Lipids of wild-type mouse ear skin at 10 weeks of age (positive-ion LC-MS) [1-173 of 347]

Whole ears from 10-week-old wild-type mice were pulverized, extracted with methanol and chloroform, and profiled by untargeted reversed-phase LC-MS/MS in positive ion mode. This mode mainly detects phospholipids, sphingomyelins, glycerolipids and cholesteryl esters. The mice were controls in a time course of a Jak1-driven dermatitis model.

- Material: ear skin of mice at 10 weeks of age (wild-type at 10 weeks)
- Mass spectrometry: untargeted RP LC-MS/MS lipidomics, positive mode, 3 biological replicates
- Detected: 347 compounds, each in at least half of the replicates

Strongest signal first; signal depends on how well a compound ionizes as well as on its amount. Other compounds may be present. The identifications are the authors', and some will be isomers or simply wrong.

1. TG 48:3
2. TG 16:1_16:1_18:1
3. TG 16:0_18:1_18:2
4. TG 16:1_18:1_18:2
5. TG 16:0_16:1_18:1
6. TG 16:0_18:1_18:1
7. TG 18:1_18:1_18:2
8. TG 16:0_16:1_16:1
9. TG 18:1_18:1_18:1
10. TG 46:3
11. TG 18:1_18:2_18:2
12. TG 16:1_16:1_18:2
13. TG 46:2
14. TG 16:0_16:0_18:1
15. TG 48:1
16. TG 48:4
17. TG 18:0_18:1_18:1
18. PC 16:0_18:1
19. TG 18:2_18:2_18:2
20. PC 16:0_18:2
21. TG 44:2
22. TG 14:0_16:0_16:1
23. TG 16:1_16:1_18:3
24. TG 18:1_18:2_20:1
25. TG 16:0_18:0_18:1
26. PC 18:1_18:2
27. TG 18:1_18:1_20:1
28. PC 16:0_22:6
29. PC 16:0_16:0
30. TG 18:1_18:2_20:2
31. TG 16:0_18:1_22:4
32. TG 44:3
33. SM 34:1;O2
34. TG 44:1
35. TG 17:1_18:1_18:1
36. TG 16:1_17:1_18:1
37. PC 18:1_18:1
38. TG 16:1_16:1_17:1
39. PC 16:0_16:1
40. TG 16:0_17:1_18:1
41. PC 16:0_20:4
42. PC 18:0_18:1
43. CE 22:1
44. TG 47:3
45. PC 18:0_22:6
46. TG 15:0_16:1_18:1
47. TG 46:4
48. PC 18:2_18:2
49. TG 16:1_18:2_18:3
50. TG 16:1_16:1_22:6
51. PC 16:1_16:1
52. TG 16:1_16:1_20:5
53. TG 47:2
54. TG 17:0_18:1_18:1
55. PC 16:1_18:2
56. PC 18:0_20:4
57. TG 18:2_18:2_18:3
58. TG 16:1_18:1_22:6
59. TG 17:1_18:1_18:2
60. TG 42:2
61. PC 18:1_20:4
62. TG 48:5
63. TG 16:0_18:1_22:1
64. TG 42:1
65. LPC 16:0
66. PE 18:1_18:1
67. CE 20:0
68. PE P-16:0/20:4
69. PE 18:0_20:4
70. LPC 24:0
71. TG 18:1_18:2_20:4
72. SM 42:1;O2
73. TG 18:1_18:1_19:1
74. TG 16:1_17:1_18:2
75. DG 34:2
76. TG 16:0_16:1_20:5
77. PC 24:0_18:2
78. TG 18:1_20:1_20:1
79. PE 18:1_18:2
80. TG 46:0
81. TG 48:0
82. TG 16:1_18:2_22:6
83. PC 24:0_18:1
84. TG 16:0_16:1_22:6
85. PE P-16:0/22:5
86. SM 42:3;O2
87. SM 36:1;O2
88. TG 18:1_18:2_22:1
89. TG 16:0_18:1_22:6
90. PE 18:0_22:6
91. TG 18:1_18:2_20:3
92. TG 18:2_18:2_22:6
93. PC 33:1
94. TG 16:0_17:0_18:1
95. PE 18:1_22:6
96. TG 18:2_18:2_22:1
97. TG 18:1_18:2_19:1
98. TG 15:0_16:0_18:1
99. TG 16:0_18:1_20:0
100. CE 20:1
101. SM 40:1;O2
102. LPC 18:0
103. PE P-18:0/20:4
104. PS 36:2
105. DG 36:3
106. PE P-38:6
107. SM 14:0;O2/19:1
108. PC 18:1_22:6
109. PS 18:0_18:2
110. PC 40:8
111. PC 14:0_16:0
112. PC 20:1_18:2
113. TG 16:0_18:1_22:5
114. DG 34:1
115. TG 18:1_18:1_22:6
116. TG 16:1_16:1_17:2
117. PE 16:0_22:6
118. TG 18:1_18:2_22:6
119. TG 16:0_18:2_22:6
120. TG 42:3
121. DG 32:1
122. CE 22:0
123. PE 18:0_18:2
124. TG 42:0
125. PC 15:0_18:2
126. DG 32:2
127. TG 44:0
128. TG 45:2
129. PC 22:0_18:1
130. PE 18:1_20:4
131. PS 18:0_18:1
132. TG 18:0_18:1_22:1
133. PC 17:1_18:1
134. PC 18:2_20:4
135. PE 18:0_18:1
136. DG 36:2
137. PE 16:0_18:1
138. PE P-18:0/18:1
139. PC P-34:0
140. PC 15:0_16:0
141. TG 40:0
142. CE 19:0
143. SM 38:1;O2
144. TG 14:1_16:1_22:6
145. PC 16:0_18:0
146. PC 18:2_20:2
147. CE 18:1
148. PC 36:5
149. PC P-36:4
150. TG 18:1_20:1_22:1
151. TG 45:3
152. PC 38:7
153. PC P-36:3
154. PC 23:0_18:1
155. TG 18:1_18:1_19:0
156. PC 17:0_18:1
157. TG 47:1
158. PS 18:0_22:6
159. DG 36:4
160. TG 18:1_18:1_22:5
161. PC 22:0_18:2
162. PS 18:0_20:4
163. TG 16:1_16:4_18:2
164. TG 17:1_17:2_19:2
165. PE 16:0_18:2
166. PC 17:1_18:2
167. PC P-38:4
168. SM 41:1;O2
169. SM 41:2;O2
170. DG 38:4
171. TG 16:1_18:3_22:6
172. PC P-34:1
173. PE P-18:0/22:6

Storage triacylglycerols rich in C16 and C18 unsaturated chains dominate. Phosphatidylcholines and sphingomyelin SM 34:1;O2 are the leading membrane lipids.